**Golgi-enriched membranes from young Arabidopsis thaliana leaves, isolated by sucrose flotation [1-366 of 733]**

Young Arabidopsis leaves were ground in cold buffer, and the homogenate was floated through a sucrose step gradient by ultracentrifugation. The membranes collected at the 29%/35% sucrose interface, where Golgi membranes concentrate, were analysed by label-free spectral counting. The Golgi apparatus is where plant cells make the non-cellulosic polysaccharides of the cell wall, and the study set out to catalogue the synthases and glycosyltransferases found there.

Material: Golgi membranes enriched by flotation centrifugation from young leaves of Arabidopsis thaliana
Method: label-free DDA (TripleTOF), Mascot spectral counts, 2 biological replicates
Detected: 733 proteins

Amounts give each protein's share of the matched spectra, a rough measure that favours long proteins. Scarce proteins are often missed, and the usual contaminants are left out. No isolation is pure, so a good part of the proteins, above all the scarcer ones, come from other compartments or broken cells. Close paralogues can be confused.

gene	protein_name	amount (ppm)	annotated_in
VHA-A	V-type proton ATPase catalytic subunit A	26000	vacuole
MS1	5-methyltetrahydropteroyltriglutamate--homocysteine methyltransferase 1	13000	cytoplasm and cytosol
HSP70-1	Heat shock 70 kDa protein 1	12000	cytoplasm and cytosol
BCA1	Beta carbonic anhydrase 1, chloroplastic	11000	plastid and chloroplast
AHA1	ATPase 1, plasma membrane-type	10000	cell membrane
At1g07920	GTP binding Elongation factor Tu family protein	10000	
ANN1	Annexin D1	9700	cytoplasm and cytosol
VHA-B3	V-type proton ATPase subunit B3	9500	vacuole
AVP1	Pyrophosphate-energized vacuolar membrane proton pump 1	9400	vacuole and endosome membrane
VHA-B1	V-type proton ATPase subunit B1	8800	vacuole
TIC110	Protein TIC110, chloroplastic	8700	plastid and chloroplast
VHA-a3	V-type proton ATPase subunit a3	8700	vacuole
ACT8	Actin-8	8400	cytoplasm and cytoskeleton
PATL1	Patellin-1	8200	membrane and cytoplasm
DIM	Delta(24)-sterol reductase	8100	microsome membrane
GAPC2	Glyceraldehyde-3-phosphate dehydrogenase GAPC2, cytosolic	7900	cytoplasm and nucleus
TUBB5	Tubulin beta-5 chain	7800	cytoplasm and cytoskeleton
AAC1	ADP,ATP carrier protein 1, mitochondrial	6900	mitochondrion
ABCG36	ABC transporter G family member 36	6800	cell membrane and Golgi
AT3G63160.1	FUNCTIONS IN: molecular_function unknown	6300	
LOS1	Elongation factor 2	6300	cytoplasm
BIP1	Heat shock 70 kDa protein BIP1	6300	endoplasmic reticulum and nucleus
ERD14	Dehydrin ERD14	6200	
PATL2	Patellin-2	6200	membrane and cytoplasm
PIP2-1	Aquaporin PIP2-1	6100	cell membrane
OSCA3.1	Hyperosmolality-gated Ca2+ permeable channel 3.1	6000	membrane
GRF1	14-3-3-like protein GF14 chi	5900	nucleus and cytoplasm
TUBB8	Tubulin beta-8 chain	5600	cytoplasm and cytoskeleton
CLPC1	Chaperone protein ClpC1, chloroplastic	5500	plastid and chloroplast
CHC1	Clathrin heavy chain 1	5300	cytoplasmic vesicle membrane and membrane
PPC2	Phosphoenolpyruvate carboxylase 2	5300	cytoplasm
HSP90-3	Heat shock protein 90-3	5300	cytoplasm
VHA-C	V-type proton ATPase subunit C	5300	vacuole
PGK1	Phosphoglycerate kinase 1, chloroplastic	5100	plastid and chloroplast
VHA-H	V-type proton ATPase subunit H	5000	vacuole
GAPA1	Glyceraldehyde-3-phosphate dehydrogenase GAPA1, chloroplastic	4900	plastid and chloroplast
PIP2-7	Aquaporin PIP2-7	4900	cell membrane
TUBA6	Tubulin alpha-6 chain	4800	cytoplasm and cytoskeleton
SAHH1	Adenosylhomocysteinase 1	4700	
PCAP1	Plasma membrane-associated cation-binding protein 1	4500	cell membrane and cytoplasm
At5g08670	ATP synthase subunit beta-1, mitochondrial	4500	mitochondrion
FBA8	Fructose-bisphosphate aldolase 8, cytosolic	4500	cytoplasm and cytosol
BCA2	Beta carbonic anhydrase 2, chloroplastic	4400	plastid and chloroplast
HSP90-7	Endoplasmin homolog	4200	endoplasmic reticulum
TOC75-3	Protein TOC75-3, chloroplastic	4200	plastid and chloroplast
NCL	Sodium/calcium exchanger NCL	4100	cell membrane and vacuole
FBA2	Fructose-bisphosphate aldolase 2, chloroplastic	4100	plastid and chloroplast
ARP1	Large ribosomal subunit protein uL3z	4100	cytoplasm
APX1	L-ascorbate peroxidase 1, cytosolic	3900	cytoplasm
EIF4A1	Eukaryotic initiation factor 4A-1	3800	cytoplasm
atpA	ATP synthase subunit alpha, chloroplastic	3800	plastid and chloroplast
COR47	Dehydrin COR47	3800	
VHA-d1	V-type proton ATPase subunit d1	3800	vacuole
TOC159	Translocase of chloroplast 159, chloroplastic	3700	plastid and chloroplast
psbB	Photosystem II CP47 reaction center protein	3700	plastid and chloroplast
At1g04820	tubulin alpha-4 chain	3600	
OEP161	Outer envelope pore protein 16-1, chloroplastic	3600	plastid and chloroplast
VHA-D	V-type proton ATPase subunit D	3500	vacuole
At3g05900	neurofilament protein-related	3500	
FBA1	Fructose-bisphosphate aldolase 1, chloroplastic	3400	plastid and chloroplast
RBCS-3B	Ribulose bisphosphate carboxylase small subunit 3B, chloroplastic	3400	plastid and chloroplast
atpB	ATP synthase subunit beta, chloroplastic	3400	plastid and chloroplast
TIC55	Protein TIC 55, chloroplastic	3300	plastid and chloroplast
CAT3	Catalase-3	3300	peroxisome
VTE3	2-methyl-6-phytyl-1,4-hydroquinone methyltransferase, chloroplastic	3300	plastid and chloroplast
CTIMC	Triosephosphate isomerase, cytosolic	3300	cytoplasm and mitochondrion
RPS8A	Small ribosomal subunit protein eS8z	3200	
RPL9B	Large ribosomal subunit protein uL6z/uL6y	3100	
CIP1	COP1-interactive protein 1	3100	cell membrane and cytoplasm
ERD10	Dehydrin ERD10	3000	
GSTF8	Glutathione S-transferase F8, chloroplastic	3000	plastid and chloroplast
LHCB5	Chlorophyll a-b binding protein CP26, chloroplastic	3000	plastid and chloroplast
At2g30930	unknown protein	3000	
METK4	S-adenosylmethionine synthase 4	2900	cytoplasm
psbC	Photosystem II CP43 reaction center protein	2900	plastid and chloroplast
ACT7	Actin-7	2900	cytoplasm and cytoskeleton
CICDH	Cytosolic isocitrate dehydrogenase [NADP]	2800	cytoplasm and cytosol
TPT	Triose phosphate/phosphate translocator TPT, chloroplastic	2700	plastid and chloroplast
RPSaA	Small ribosomal subunit protein uS2z	2700	cytoplasm
NIT1	Nitrilase 1	2600	
GSTF2	Glutathione S-transferase F2	2600	cytoplasm and cytosol
At3g62290	ADP-ribosylation factor A1E	2600	
GRF8	14-3-3-like protein G-BOX factor 14 kappa	2600	nucleus and cytoplasm
VHA-E1	V-type proton ATPase subunit E1	2500	vacuole
GSTF10	Glutathione S-transferase F10	2500	cytoplasm and cytosol
GAD2	Glutamate decarboxylase 2	2500	
RER4	Protein RETICULATA-RELATED 4, chloroplastic	2500	plastid and chloroplast
TUFA	Elongation factor Tu, chloroplastic	2500	plastid and chloroplast
RPL7B	Large ribosomal subunit protein uL30y	2400	
LHCB4.1	Chlorophyll a-b binding protein CP29.1, chloroplastic	2400	plastid and chloroplast
RBG7	Glycine-rich RNA-binding protein 7	2400	cytoplasm and nucleus
PIP1-2	Aquaporin PIP1-2	2400	cell membrane
ANN2	Annexin D2	2400	cytoplasm and cytosol
CNX1	Calnexin homolog 1	2400	endoplasmic reticulum
PIP1-3	Aquaporin PIP1-3	2400	cell membrane
LACS4	Long chain acyl-CoA synthetase 4	2300	
CPN60B1	Chaperonin 60 subunit beta 1, chloroplastic	2300	plastid and chloroplast
LHCB1.3	Chlorophyll a-b binding protein 1, chloroplastic	2300	plastid and chloroplast
ANN4	Annexin D4	2300	
TUBB4	Tubulin beta-4 chain	2200	cytoplasm and cytoskeleton
At5g19510	Elongation factor 1-beta 2	2200	
TKL-1	Transketolase-1, chloroplastic	2200	plastid and chloroplast
At2g07698	ATPase, F1 complex, alpha subunit protein	2100	
RABB1C	Ras-related protein RABB1c	2100	cell membrane
At3g61260	Uncharacterized protein At3g61260	2100	cell membrane
psbD	Photosystem II D2 protein	2100	plastid and chloroplast
At1g57720	Probable elongation factor 1-gamma 2	2100	
GSTF9	Glutathione S-transferase F9	2100	cytoplasm and cytosol
PLDALPHA1	Phospholipase D alpha 1	2100	cytoplasm and cell membrane
TOM2AH2	Tetraspanin-18	2100	membrane and vacuole
MDH1	Malate dehydrogenase 1, cytoplasmic	2100	cytoplasm
SYT1	Synaptotagmin-1	2000	cell membrane and endosome membrane
TGG1	Myrosinase 1	2000	vacuole
AHA2	ATPase 2, plasma membrane-type	2000	cell membrane
SFR2	Galactolipid galactosyltransferase SFR2, chloroplastic	2000	plastid and chloroplast
RPL18C	Large ribosomal subunit protein eL18x	2000	
TCTP1	Translationally-controlled tumor protein 1	1900	cytoplasm and cytosol
RTNLB1	Reticulon-like protein B1	1900	endoplasmic reticulum and cell membrane
SKU5	Monocopper oxidase-like protein SKU5	1900	secreted and cell wall
KEA1	K(+) efflux antiporter 1, chloroplastic	1900	plastid and chloroplast
AT5G19770.1	tubulin alpha-3	1900	
PIP1-5	Probable aquaporin PIP1-5	1900	cell membrane
AT5G08540.1	unknown protein	1900	
GPAT4	Glycerol-3-phosphate 2-O-acyltransferase 4	1900	membrane
RPS18A	Small ribosomal subunit protein uS13z/uS13y/uS13x	1900	cytoplasm
FLA8	Fasciclin-like arabinogalactan protein 8	1900	cell membrane
GDPDL1	Glycerophosphodiester phosphodiesterase GDPDL1	1900	cell membrane
GLO1	Glycolate oxidase 1	1900	peroxisome
GRF2	14-3-3-like protein GF14 omega	1900	nucleus and cytoplasm
UGP2	UTP--glucose-1-phosphate uridylyltransferase 2	1900	cytoplasm
At2g44640	FUNCTIONS IN: molecular_function unknown	1900	
At4g22690	cytochrome P450, family 706, subfamily A, polypeptide 1	1900	
At5g02940	Putative ion channel POLLUX-like 1	1800	membrane
MPT3	Mitochondrial phosphate carrier protein 3, mitochondrial	1800	mitochondrion
At2g21390	Coatomer subunit alpha-2	1800	cytoplasm and Golgi
GAPB	Glyceraldehyde-3-phosphate dehydrogenase GAPB, chloroplastic	1800	plastid and chloroplast
CPN20	20 kDa chaperonin, chloroplastic	1800	plastid and chloroplast
ENO2	Bifunctional enolase 2/transcriptional activator	1700	cytoplasm and cytosol
RPL5A	Large ribosomal subunit protein uL18z	1700	cytoplasm and nucleus
RHD3	Protein ROOT HAIR DEFECTIVE 3	1700	endoplasmic reticulum and Golgi
AT5G44020.1	HAD superfamily, subfamily IIIB acid phosphatase	1700	
OST48	Dolichyl-diphosphooligosaccharide--protein glycosyltransferase 48 kDa subunit	1700	endoplasmic reticulum
At4g31490	Coatomer subunit beta-2	1700	cytoplasm and Golgi
RPL6C	Large ribosomal subunit protein eL6x	1700	
TPC1	Two pore calcium channel protein 1	1700	vacuole
RPL14B	Large ribosomal subunit protein eL14y	1700	
MDAR1	Monodehydroascorbate reductase 1, peroxisomal	1700	peroxisome
RPS14A	Small ribosomal subunit protein uS11z	1700	cytoplasm
VAMP713	Vesicle-associated membrane protein 713	1700	vacuole and prevacuolar compartment membrane
TIC214	Protein TIC 214	1700	plastid and chloroplast
PSBO1	Oxygen-evolving enhancer protein 1-1, chloroplastic	1700	plastid and chloroplast
PSAF	Photosystem I reaction center subunit III, chloroplastic	1700	plastid and chloroplast
RPS4A	Small ribosomal subunit protein eS4z	1700	cytoplasm
At4g34450	Coatomer subunit gamma	1700	cytoplasm and Golgi
DIT2-1	Dicarboxylate transporter 2.1, chloroplastic	1700	plastid and chloroplast
SHM4	Serine hydroxymethyltransferase 4	1700	cytoplasm
RPL4D	Large ribosomal subunit protein uL4y	1600	
ENODL2	Early nodulin-like protein 2	1600	cell membrane
psaB	Photosystem I P700 chlorophyll a apoprotein A2	1600	plastid and chloroplast
VAMP711	Vesicle-associated membrane protein 711	1600	vacuole and prevacuolar compartment membrane
AT1G15820.1	light harvesting complex photosystem II subunit 6	1600	
RPS9B	Small ribosomal subunit protein uS4z	1600	
GRF6	14-3-3-like protein G-BOX factor 14 lambda	1600	nucleus and cell membrane
RABA2C	Ras-related protein RABA2c	1600	endosome membrane and Golgi
psbA	Photosystem II protein D1	1600	plastid and chloroplast
ACA4	Calcium-transporting ATPase 4, plasma membrane-type	1600	vacuole
ARL8A	ADP-ribosylation factor-like protein 8a	1600	late endosome membrane and lysosome
TUBB7	Tubulin beta-7 chain	1600	cytoplasm and cytoskeleton
At1g09640	Probable elongation factor 1-gamma 1	1600	
TIP2-1	Aquaporin TIP2-1	1600	vacuole
RPL13B	Large ribosomal subunit protein eL13z	1600	cytoplasm
psaA	Photosystem I P700 chlorophyll a apoprotein A1	1600	plastid and chloroplast
CDC48A	Cell division control protein 48 homolog A	1600	nucleus and cytoplasm
ECR	Very-long-chain enoyl-CoA reductase	1500	endoplasmic reticulum
GLN2	Glutamine synthetase, chloroplastic/mitochondrial	1500	plastid and chloroplast
RPS15AA	Small ribosomal subunit protein uS8z/uS8w	1500	cytoplasm
NDK1	Nucleoside diphosphate kinase 1	1500	peroxisome and nucleus
PIP2-6	Probable aquaporin PIP2-6	1500	cell membrane
PLAT1	PLAT domain-containing protein 1	1500	endoplasmic reticulum and plastid
ADK1	Adenosine kinase 1	1500	
RPP0B	Large ribosomal subunit protein uL10y	1500	
LHCA3	Photosystem I chlorophyll a/b-binding protein 3-1, chloroplastic	1500	plastid and chloroplast
GLDP1	Glycine dehydrogenase (decarboxylating) 1, mitochondrial	1500	mitochondrion
At4g23670	Polyketide cyclase/dehydrase and lipid transport superfamily protein	1400	
RPS4D	Small ribosomal subunit protein eS4x	1400	cytoplasm
RPL26A	Large ribosomal subunit protein uL24z	1400	
CLC-A	Chloride channel protein CLC-a	1400	membrane
SHM1	Serine hydroxymethyltransferase 1, mitochondrial	1400	mitochondrion and cytoplasm
DBP	Remorin	1400	
DHAR1	Glutathione S-transferase DHAR1, mitochondrial	1400	mitochondrion and cytoplasm
FLA2	Fasciclin-like arabinogalactan protein 2	1400	cell membrane
RPS2C	Small ribosomal subunit protein uS5x	1400	
VLN2	Villin-2	1400	cytoplasm and cytoskeleton
BCA4	Beta carbonic anhydrase 4	1400	cell membrane
VHA-G1	V-type proton ATPase subunit G1	1400	cell membrane and vacuole
GDCST	Aminomethyltransferase, mitochondrial	1300	mitochondrion
RABD2C	Ras-related protein RABD2c	1300	cell membrane and Golgi
RPL12A	Large ribosomal subunit protein bL12cz	1300	plastid and chloroplast
RABG3C	Ras-related protein RABG3c	1300	cell membrane
RPS3A	Small ribosomal subunit protein uS3z	1300	
At3g23300	Probable methyltransferase PMT1	1300	Golgi
RPL8A	Large ribosomal subunit protein uL2z	1300	cytoplasm
AT1G29910.1	chlorophyll A/B binding protein 3	1300	
MTHFR1	Methylenetetrahydrofolate reductase (NADH) 1	1300	
LACS9	Long chain acyl-CoA synthetase 9, chloroplastic	1300	plastid and chloroplast
RPL15A	Large ribosomal subunit protein eL15z	1300	
PDIL1-4	Protein disulfide isomerase-like 1-4	1300	endoplasmic reticulum and Golgi
RPS3AA	Small ribosomal subunit protein eS1z	1300	cytoplasm
RPN2	Dolichyl-diphosphooligosaccharide--protein glycosyltransferase subunit 2	1300	endoplasmic reticulum
AT1G70770.1	Protein of unknown function DUF2359, transmembrane	1300	
HIR3	Hypersensitive-induced response protein 3	1300	cell membrane
TRX3	Thioredoxin H3	1300	cytoplasm
VHA-F	V-type proton ATPase subunit F	1300	vacuole
RPL6A	Large ribosomal subunit protein eL6z	1300	
PDIL2-1	Protein disulfide-isomerase like 2-1	1300	endoplasmic reticulum
PDH2	Pyruvate dehydrogenase E1 component subunit beta-1, mitochondrial	1200	mitochondrion
RPS27AA	Ubiquitin-ribosomal protein eS31z fusion protein	1200	cytoplasm and nucleus
At3g55800	Sedoheptulose-1,7-bisphosphatase, chloroplastic	1200	plastid and chloroplast
GRF3	14-3-3-like protein GF14 psi	1200	cytoplasm and nucleus
HSP70-3	Heat shock 70 kDa protein 3	1200	cytoplasm and nucleus
RPL4A	Large ribosomal subunit protein uL4z	1200	
RPL7AA	Large ribosomal subunit protein eL8z	1200	
ESM1	GDSL esterase/lipase ESM1	1200	secreted
VHA-B2	V-type proton ATPase subunit B2	1200	vacuole
RPL27B	Large ribosomal subunit protein eL27y	1200	
DIT1	Dicarboxylate transporter 1, chloroplastic	1200	plastid and chloroplast
At5g13450	ATP synthase subunit O, mitochondrial	1200	mitochondrion
UGD2	UDP-glucose 6-dehydrogenase 2	1200	
SAR1B	Small COPII coat GTPase SAR1B	1200	endoplasmic reticulum and Golgi
PAP6	Plastid-lipid-associated protein 6, chloroplastic	1200	plastid and chloroplast
RPL17A	Large ribosomal subunit protein uL22z	1200	
RPS7C	Small ribosomal subunit protein eS7x	1200	
PRA1F3	PRA1 family protein F3	1200	endoplasmic reticulum and membrane
PDIL1-1	Protein disulfide isomerase-like 1-1	1100	endoplasmic reticulum and vacuole
RABG3F	Ras-related protein RABG3f	1100	endosome membrane and vacuole
PLC2	Phosphoinositide phospholipase C 2	1100	cell membrane
PHOT1	Phototropin-1	1100	cell membrane and cytoplasm
PLAT2	PLAT domain-containing protein 2	1100	endoplasmic reticulum
RPL18AB	Large ribosomal subunit protein eL20y	1100	
GRF10	14-3-3-like protein GF14 epsilon	1100	nucleus and cytoplasm
At1g13930	Nodulin-related protein 2	1100	
AXS1	UDP-D-apiose/UDP-D-xylose synthase 1	1100	cytoplasm
VTI11	Vesicle transport v-SNARE 11	1100	Golgi and prevacuolar compartment membrane
RPS27AC	Ubiquitin-ribosomal protein eS31x fusion protein	1100	cytoplasm and nucleus
RPS13B	Small ribosomal subunit protein uS15y	1100	
TUBB6	Tubulin beta-6 chain	1100	cytoplasm and cytoskeleton
PSAL	Photosystem I reaction center subunit XI, chloroplastic	1100	plastid and chloroplast
PSBQ1	Oxygen-evolving enhancer protein 3-1, chloroplastic	1100	plastid and chloroplast
LHCA4	Chlorophyll a-b binding protein 4, chloroplastic	1100	plastid and chloroplast
RPL27AB	Large ribosomal subunit protein uL15y	1100	
At1g75220	Sugar transporter ERD6-like 6	1100	membrane
At5g22580	Stress-response A/B barrel domain-containing protein At5g22580	1100	
PSBP1	Oxygen-evolving enhancer protein 2-1, chloroplastic	1100	plastid and chloroplast
RPP2B	Large ribosomal subunit protein P2y	1100	
RPS11A	Small ribosomal subunit protein uS17z	1100	cytoplasm
At1g23190	Probable phosphoglucomutase, cytoplasmic 1	1100	cytoplasm
AMC4	Metacaspase-4	1100	cytoplasm and cytosol
CLB	Calcium-dependent lipid-binding protein	1000	nucleus
NDPK3	Nucleoside diphosphate kinase III, chloroplastic/mitochondrial	1000	plastid and chloroplast
HOL1	Thiocyanate methyltransferase 1	1000	
RPL22B	Large ribosomal subunit protein eL22z	1000	
AHA11	ATPase 11, plasma membrane-type	1000	membrane
RPL23A	Large ribosomal subunit protein uL14x/uL14z/uL14y	1000	
At1g64330	myosin heavy chain-related	1000	
LHCB2.2	Chlorophyll a-b binding protein 2.2, chloroplastic	1000	plastid and chloroplast
ALDH3F1	Aldehyde dehydrogenase family 3 member F1	1000	
CPN60A1	Chaperonin 60 subunit alpha 1, chloroplastic	1000	plastid and chloroplast
RACK1A	Small ribosomal subunit protein RACK1z	1000	cytoplasm and nucleus
RPL24B	Large ribosomal subunit protein eL24y	1000	cytoplasm and nucleus
At1g53240	Malate dehydrogenase 1, mitochondrial	1000	mitochondrion
RPL13AB	Large ribosomal subunit protein uL13y	1000	
At1g52360	Coatomer subunit beta'-2	980	cytoplasm and Golgi
LOX2	Lipoxygenase 2, chloroplastic	980	plastid and chloroplast
NADP-ME2	NADP-dependent malic enzyme 2	970	cytoplasm
GSTU19	Glutathione S-transferase U19	950	cytoplasm and cytosol
RPS16A	Small ribosomal subunit protein uS9z	940	
RPS5A	Small ribosomal subunit protein uS7z	940	
At5g39570	Uncharacterized protein At5g39570	940	
GRF7	14-3-3-like protein GF14 nu	930	nucleus and cytoplasm
At5g24690	Protein of unknown function (DUF3411)	930	
PSBQ2	Oxygen-evolving enhancer protein 3-2, chloroplastic	920	plastid and chloroplast
TMN9	Transmembrane 9 superfamily member 9	920	endosome membrane and Golgi
PSBS	Photosystem II 22 kDa protein, chloroplastic	910	plastid and chloroplast
GRF9	14-3-3-like protein GF14 mu	910	nucleus and cytoplasm
ATPC	ATP synthase subunit gamma, mitochondrial	910	mitochondrion
RD29A	Low-temperature-induced 78 kDa protein	900	cytoplasm
CYP71B7	Cytochrome P450 71B7	900	membrane
CYP74A	Allene oxide synthase, chloroplastic	900	plastid and chloroplast
IMPA2	Importin subunit alpha-2	900	nucleus
MPPalpha1	Probable mitochondrial-processing peptidase subunit alpha-1, mitochondrial	900	mitochondrion
PBP1	PYK10-binding protein 1	880	cytoplasm
RPS3B	Small ribosomal subunit protein uS3y	880	
TMN3	Transmembrane 9 superfamily member 3	880	endosome membrane and Golgi
PPC1	Phosphoenolpyruvate carboxylase 1	880	cytoplasm
At5g16590	Probable inactive receptor kinase At5g16590	880	cell membrane
NHL3	NDR1/HIN1-like protein 3	880	cell membrane
FDH	3-ketoacyl-CoA synthase 10	870	endoplasmic reticulum
CAS1	Cycloartenol synthase	870	
RPS6A	Small ribosomal subunit protein eS6z	860	
TMN8	Transmembrane 9 superfamily member 8	860	endosome membrane and Golgi
PATL4	Patellin-4	840	membrane and cytoplasm
DTC	Mitochondrial dicarboxylate/tricarboxylate transporter DTC	840	mitochondrion
At5g14120	Major facilitator superfamily protein	840	
VLN3	Villin-3	840	cytoplasm and cytoskeleton
TOC33	Translocase of chloroplast 33, chloroplastic	840	plastid and chloroplast
RPN1A	26S proteasome non-ATPase regulatory subunit 2 homolog A	830	nucleus and cytoplasm
FLA1	Fasciclin-like arabinogalactan protein 1	830	secreted and extracellular space
RPS25E	Small ribosomal subunit protein eS25w	830	
RPL8C	Large ribosomal subunit protein uL2x	830	
ELF5A-2	Eukaryotic translation initiation factor 5A-2	820	cytoplasm and nucleus
AAE15	Long-chain-fatty-acid--[acyl-carrier-protein] ligase AEE15, chloroplastic	820	plastid and chloroplast
SYP71	Syntaxin-71	820	membrane
At1g09310	Protein of unknown function, DUF538	810	
PSAD2	Photosystem I reaction center subunit II-2, chloroplastic	810	plastid and chloroplast
HPCA1	Leucine-rich repeat receptor protein kinase HPCA1	810	cell membrane
RPS24A	Small ribosomal subunit protein eS24z	810	
ABCC14	ABC transporter C family member 14	800	membrane
FLA9	Fasciclin-like arabinogalactan protein 9	800	cell membrane
PHOT2	Phototropin-2	790	cell membrane
RPL10A	Large ribosomal subunit protein uL16z	790	cytoplasm and nucleus
At4g33625	FUNCTIONS IN: molecular_function unknown	780	
FQR1	NAD(P)H dehydrogenase (quinone) FQR1	780	cell membrane
CCD1	Carotenoid 9,10(9',10')-cleavage dioxygenase 1	780	cytoplasm
METK3	S-adenosylmethionine synthase 3	770	cytoplasm
OEP64	Outer envelope protein 64, chloroplastic	770	plastid and chloroplast
OASA1	Cysteine synthase 1	760	cytoplasm
AIR12	Auxin-induced in root cultures protein 12	760	cell membrane
RPL32A	Large ribosomal subunit protein eL32z	760	
FAD6	Omega-6 fatty acid desaturase, chloroplastic	750	plastid and chloroplast
RPS6B	Small ribosomal subunit protein eS6y	750	
YchF1	Obg-like ATPase 1	750	cytoplasm and cytosol
AT5G19820.1	ARM repeat superfamily protein	750	
PIP1.4	Probable aquaporin PIP1-4	740	cell membrane
ADH2	Alcohol dehydrogenase class-3	740	cytoplasm
PMDH2	Malate dehydrogenase 2, peroxisomal	730	peroxisome
ASNAP2	Alpha-soluble NSF attachment protein 2	730	membrane
RPL19A	Large ribosomal subunit protein eL19x	730	
THFS	Formate--tetrahydrofolate ligase	730	
DRP1A	Phragmoplastin DRP1A	720	cytoplasm and cytoskeleton
PEX11D	Peroxisomal membrane protein 11D	720	peroxisome
At1g32060	Phosphoribulokinase, chloroplastic	720	plastid and chloroplast
RPL11B	Large ribosomal subunit protein uL5y/uL5x/uL5w	710	nucleus and cytoplasm
ACLB-1	ATP-citrate synthase beta chain protein 1	710	cytoplasm and cytosol
APX3	L-ascorbate peroxidase 3	710	peroxisome and glyoxysome membrane
GRF4	14-3-3-like protein GF14 phi	700	nucleus and cytoplasm
At3g17020	Adenine nucleotide alpha hydrolases-like superfamily protein	700	
At5g40450	unknown protein	700	
At3g52990	Pyruvate kinase family protein	700	
ACO2	1-aminocyclopropane-1-carboxylate oxidase 2	690	
CJD1	Protein CHLOROPLAST J-LIKE DOMAIN 1, chloroplastic	680	plastid and chloroplast
RPS25D	Small ribosomal subunit protein eS25x	680	
CAD9	Probable cinnamyl alcohol dehydrogenase 9	670	
TGG2	Myrosinase 2	670	
ABCB19	ABC transporter B family member 19	670	cell membrane
At3g51140	Protein of unknown function (DUF3353)	660	
CYB561A	Transmembrane ascorbate ferrireductase 1	650	vacuole
HP30-2	Chloroplastic import inner membrane translocase subunit HP30-2	650	mitochondrion and plastid
LHCB3	Chlorophyll a-b binding protein 3, chloroplastic	650	plastid and chloroplast
CYP73A5	Trans-cinnamate 4-monooxygenase	640	membrane
SEC31B	Protein transport protein SEC31 homolog B	640	Golgi and endoplasmic reticulum
At3g47520	Malate dehydrogenase, chloroplastic	630	plastid and chloroplast
TGD2	Protein TRIGALACTOSYLDIACYLGLYCEROL 2, chloroplastic	630	plastid and chloroplast
FAD7	sn-2 acyl-lipid omega-3 desaturase (ferredoxin), chloroplastic	620	plastid and chloroplast
BGLU23	Beta-glucosidase 23	620	endoplasmic reticulum
CYTB5-E	Cytochrome b5 isoform E	620	cell membrane and endoplasmic reticulum
NAP1;2	Nucleosome assembly protein 1;2	620	nucleus and cytoplasm

The most frequently counted proteins are dominated by the vacuolar proton pumps, with several V-ATPase subunits and the pyrophosphatase AVP1, alongside the plasma-membrane H+-ATPase AHA1 and PIP2 aquaporins. Chloroplast proteins, including the import machinery (TIC110, TOC75-3), also rank high. This is a crude enrichment carrying tonoplast, plasma membrane, ER and chloroplast material, so a high rank here does not by itself show that a protein resides in the Golgi.